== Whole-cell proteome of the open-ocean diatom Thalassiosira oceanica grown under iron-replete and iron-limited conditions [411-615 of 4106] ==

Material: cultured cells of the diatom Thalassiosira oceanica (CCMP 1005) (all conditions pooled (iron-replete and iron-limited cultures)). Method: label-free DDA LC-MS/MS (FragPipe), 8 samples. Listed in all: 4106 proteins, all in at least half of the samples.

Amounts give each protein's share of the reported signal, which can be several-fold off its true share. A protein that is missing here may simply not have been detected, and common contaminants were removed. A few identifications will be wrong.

symbol	protein_name	share (%)
THAOC_16458	Uncharacterized protein	0.03
THAOC_32138	Nucleoside diphosphate kinase	0.03
THAOC_11097	Uncharacterized protein	0.03
THAOC_03609	Uncharacterized protein	0.03
THAOC_11933	Ribosomal protein S10 domain-containing protein	0.03
THAOC_07218	K Homology domain-containing protein	0.03
THAOC_01718	GTP-binding nuclear protein	0.03
THAOC_24355	Tubulin beta chain	0.03
THAOC_28593	Uncharacterized protein	0.03
THAOC_10150	Rab GDP dissociation inhibitor	0.029
THAOC_13056	60S ribosomal protein L21	0.029
THAOC_33876	STI1 domain-containing protein	0.029
THAOC_31088	PABP	0.029
THAOC_24524	Uncharacterized protein	0.029
THAOC_05276	Uncharacterized protein	0.029
THAOC_35018	Mitofilin	0.029
THAOC_02860	Superoxide dismutase	0.029
THAOC_12849	30S ribosomal protein S8, chloroplastic	0.029
THAOC_13743	Photosystem II reaction center Psb28 protein	0.029
THAOC_31656	Urea transporter	0.028
THAOC_34295	SSD domain-containing protein	0.028
THAOC_12922	Uncharacterized protein	0.028
THAOC_31602	Proteasome alpha-type subunits domain-containing protein	0.028
rps6	30S ribosomal protein S6, chloroplastic	0.028
THAOC_17309	NADH dehydrogenase [ubiquinone] 1 beta subcomplex subunit 10	0.028
THAOC_25064	40S ribosomal protein S4	0.028
THAOC_16428	VWFA domain-containing protein	0.028
THAOC_37707	ANK_REP_REGION domain-containing protein	0.028
THAOC_07617	Phosphoglycerate kinase	0.028
THAOC_08241	Uncharacterized protein	0.028
THAOC_20252	Small COPII coat GTPase SAR1	0.028
THAOC_36775	CBS domain-containing protein	0.028
ycf39	Putative Ycf39	0.028
THAOC_03450	40S ribosomal protein S12	0.028
THAOC_17769	PpiC domain-containing protein	0.028
THAOC_18603	Sugar phosphate transporter domain-containing protein	0.027
THAOC_13195	Uncharacterized protein	0.027
THAOC_07260	PPIase cyclophilin-type domain-containing protein	0.027
THAOC_26886	Uncharacterized protein	0.027
THAOC_27962	Uncharacterized protein	0.027
THAOC_08407	Receptor expression-enhancing protein	0.027
THAOC_33424	NAD(P)-binding domain-containing protein	0.027
THAOC_34728	RxLR effector protein	0.027
THAOC_24310	fumarate hydratase	0.027
THAOC_24977	fructose-bisphosphate aldolase	0.027
THAOC_32605	PABS domain-containing protein	0.027
THAOC_00388	fructose-bisphosphate aldolase	0.027
THAOC_12288	Uncharacterized protein	0.027
THAOC_05510	SAP domain-containing protein	0.027
THAOC_36091	AMP-dependent synthetase/ligase domain-containing protein	0.027
THAOC_10353	Uncharacterized protein	0.027
THAOC_31085	DUF7495 domain-containing protein	0.027
THAOC_24356	Tubulin/FtsZ 2-layer sandwich domain-containing protein	0.027
THAOC_01786	Kazal-like domain-containing protein	0.027
THAOC_03372	Thioredoxin domain-containing protein	0.026
THAOC_16714	40S ribosomal protein S28	0.026
THAOC_07303	diaminopimelate epimerase	0.026
THAOC_27958	ABC transmembrane type-1 domain-containing protein	0.026
THAOC_23784	RNA helicase	0.026
THAOC_10684	Apple domain-containing protein	0.026
THAOC_16668	ADK_lid domain-containing protein	0.026
THAOC_34595	Isopropylmalate dehydrogenase-like domain-containing protein	0.026
THAOC_09588	Na(+)-dependent phosphate cotransporter 2B	0.026
THAOC_20371	Kazal-like domain-containing protein	0.026
THAOC_07781	Enoyl reductase (ER) domain-containing protein	0.026
THAOC_21388	EF-hand domain-containing protein	0.026
rps8	30S ribosomal protein S8, chloroplastic	0.026
THAOC_13601	Uncharacterized protein	0.026
THAOC_04531	Amine oxidase	0.026
THAOC_17238	C3H1-type domain-containing protein	0.025
THAOC_20986	60S ribosomal protein L32	0.025
groEL	Chaperonin GroEL, chloroplastic	0.025
THAOC_05626	Acetyl-coenzyme A synthetase	0.025
ycf3	Photosystem I assembly protein Ycf3	0.025
THAOC_06453	EF-hand domain-containing protein	0.025
THAOC_37807	EF-hand domain-containing protein	0.025
THAOC_34115	RxLR effector protein	0.025
THAOC_13290	NADH-cytochrome b5 reductase	0.025
THAOC_34020	Photosystem II Psb27 protein	0.025
THAOC_12850	60S ribosomal protein L35a	0.025
THAOC_34265	SGNH hydrolase-type esterase domain-containing protein	0.025
THAOC_05545	peptidylprolyl isomerase	0.025
rps19	30S ribosomal protein S19, chloroplastic	0.024
THAOC_02900	RanBD1 domain-containing protein	0.024
THAOC_30839	Uncharacterized protein	0.024
THAOC_11280	S1 motif domain-containing protein	0.024
THAOC_31923	Tr-type G domain-containing protein	0.024
THAOC_36128	Uncharacterized protein	0.024
THAOC_21456	SET domain-containing protein	0.024
THAOC_12589	PA domain-containing protein	0.024
THAOC_00123	Mitochondrial carrier protein	0.024
THAOC_34872	Pseudouridine synthase RsuA/RluA-like domain-containing protein	0.024
THAOC_04543	NAD-dependent epimerase/dehydratase domain-containing protein	0.024
THAOC_25691	HYR domain-containing protein	0.024
THAOC_18934	Mitochondrial carrier protein	0.024
THAOC_25860	Plastid lipid-associated protein/fibrillin conserved domain-containing protein	0.024
THAOC_32968	Uncharacterized protein	0.024
THAOC_17671	Phospholipid scramblase	0.024
THAOC_09773	Helicase ATP-binding domain-containing protein	0.024
THAOC_28805	chitin synthase	0.024
THAOC_14683	Ribosomal protein L18e/L15P domain-containing protein	0.024
THAOC_27524	Cysteine synthase	0.023
THAOC_04072	Cytochrome b-c1 complex subunit 7	0.023
THAOC_16722	Membrane insertase YidC/Oxa/ALB C-terminal domain-containing protein	0.023
THAOC_12069	fructose-bisphosphate aldolase	0.023
THAOC_06555	Ribosomal protein L6 alpha-beta domain-containing protein	0.023
THAOC_12355	Proteasome alpha-type subunits domain-containing protein	0.023
THAOC_37123	Uncharacterized protein	0.023
THAOC_17950	Uncharacterized protein	0.023
THAOC_21752	Uncharacterized protein	0.023
THAOC_33595	Eukaryotic translation initiation factor 3 subunit M	0.023
THAOC_10522	EF-hand domain-containing protein	0.023
THAOC_09034	V-type proton ATPase subunit C	0.023
THAOC_33313	Uncharacterized protein	0.023
THAOC_00628	AAA+ ATPase domain-containing protein	0.023
THAOC_37058	[acyl-carrier-protein] S-malonyltransferase	0.023
THAOC_01260	AMP-dependent synthetase/ligase domain-containing protein	0.023
THAOC_01498	peptidylprolyl isomerase	0.023
rps20	30S ribosomal protein S20, chloroplastic	0.022
THAOC_10442	Tryptophan synthase beta chain-like PALP domain-containing protein	0.022
THAOC_06126	AAA+ ATPase domain-containing protein	0.022
THAOC_37170	argininosuccinate synthase	0.022
THAOC_03501	3-hydroxyacyl-[acyl-carrier-protein] dehydratase	0.022
THAOC_08721	Uncharacterized protein	0.022
THAOC_06233	Uncharacterized protein	0.022
THAOC_10152	Uncharacterized protein	0.022
THAOC_14198	Uncharacterized protein	0.022
THAOC_03414	Peptidyl-prolyl cis-trans isomerase	0.022
THAOC_05023	RRM domain-containing protein	0.021
THAOC_22142	peptidylprolyl isomerase	0.021
THAOC_31045	Sugar phosphate transporter domain-containing protein	0.021
THAOC_24429	Secreted protein	0.021
THAOC_34344	Trigger factor C-terminal domain-containing protein	0.021
THAOC_32518	3-oxoacyl-[acyl-carrier-protein] reductase	0.021
THAOC_04121	Uncharacterized protein	0.021
THAOC_23874	AAA+ ATPase domain-containing protein	0.021
THAOC_03725	Uncharacterized protein	0.021
THAOC_37668	SEC63 domain-containing protein	0.021
THAOC_34076	UDP-glucose 6-dehydrogenase	0.021
THAOC_13041	Rubredoxin-like domain-containing protein	0.021
THAOC_26523	CobW C-terminal domain-containing protein	0.021
THAOC_32720	PAP_fibrillin domain-containing protein	0.021
THAOC_17104	Band 7 domain-containing protein	0.021
THAOC_03812	Uncharacterized protein	0.021
THAOC_11230	Coatomer WD associated region domain-containing protein	0.021
THAOC_16289	RPN1_RPN2_N domain-containing protein	0.021
THAOC_37805	Uncharacterized protein	0.021
THAOC_36119	TNase-like domain-containing protein	0.02
THAOC_02424	YidC_periplas domain-containing protein	0.02
THAOC_16039	Uncharacterized protein	0.02
psbY	Photosystem II protein Y	0.02
THAOC_24894	Dehydrogenase E1 component domain-containing protein	0.02
THAOC_07014	S1 motif domain-containing protein	0.02
THAOC_35906	PCI domain-containing protein	0.02
THAOC_04846	NADP-dependent oxidoreductase domain-containing protein	0.02
THAOC_35802	Uncharacterized protein	0.02
THAOC_17004	oligopeptidase A	0.02
THAOC_35849	ATP synthase subunit gamma	0.02
THAOC_30825	Dihydrolipoyl dehydrogenase	0.02
THAOC_11980	Phosphoserine transaminase	0.02
THAOC_00049	Aconitase/3-isopropylmalate dehydratase large subunit alpha/beta/alpha domain-containing protein	0.02
rpl5	50S ribosomal protein L5, chloroplastic	0.02
THAOC_18994	Plastid light harvesting protein	0.02
THAOC_37659	Chitin-binding type-2 domain-containing protein	0.02
THAOC_05061	Uncharacterized protein	0.02
THAOC_04759	proton-translocating NAD(P)(+) transhydrogenase	0.02
THAOC_21471	Adenylosuccinate synthetase	0.02
THAOC_25185	Histidine kinase/HSP90-like ATPase domain-containing protein	0.02
THAOC_15095	Uncharacterized protein	0.02
THAOC_32445	Choloylglycine hydrolase/NAAA C-terminal domain-containing protein	0.02
THAOC_16599	VTC domain-containing protein	0.02
THAOC_22280	J domain-containing protein	0.02
rps16	30S ribosomal protein S16, chloroplastic	0.02
THAOC_34912	Uncharacterized protein	0.02
THAOC_25817	ApaG domain-containing protein	0.02
THAOC_32776	Arsenite methyltransferase	0.02
THAOC_12666	Ribosomal protein L2 C-terminal domain-containing protein	0.02
THAOC_16983	Amine oxidase	0.02
THAOC_16847	Coenzyme Q-binding protein COQ10 START domain-containing protein	0.019
THAOC_00357	peptidylprolyl isomerase	0.019
THAOC_30895	Ribosomal protein L19	0.019
THAOC_15807	Cation/H+ exchanger domain-containing protein	0.019
THAOC_12564	Aquaporin	0.019
THAOC_04760	Alanine dehydrogenase/pyridine nucleotide transhydrogenase N-terminal domain-containing protein	0.019
THAOC_14457	peptidylprolyl isomerase	0.019
THAOC_31434	Translocon Sec61/SecY plug domain-containing protein	0.019
THAOC_18721	Phytase-like domain-containing protein	0.019
THAOC_31741	TRP domain-containing protein	0.019
rpl19	50S ribosomal protein L19, chloroplastic	0.019
THAOC_31216	CSD domain-containing protein	0.019
THAOC_01960	Ribosomal protein S13/S15 N-terminal domain-containing protein	0.019
THAOC_13425	Succinate--CoA ligase	0.019
THAOC_33596	Transmembrane protein 163	0.019
THAOC_24526	GST C-terminal domain-containing protein	0.019
THAOC_15514	ENTH domain-containing protein	0.019
THAOC_13243	Uncharacterized protein	0.018
THAOC_09031	ribulose-phosphate 3-epimerase	0.018
THAOC_32730	PDZ domain-containing protein	0.018
THAOC_03280	Uncharacterized protein	0.018
THAOC_17087	Redoxin domain-containing protein	0.018
THAOC_01767	Uncharacterized protein	0.018
THAOC_27157	LRRNT_2 domain-containing protein	0.018
THAOC_36273	Glycine cleavage system P protein	0.018
THAOC_05494	fructose-bisphosphatase	0.018
THAOC_14456	Uncharacterized protein	0.018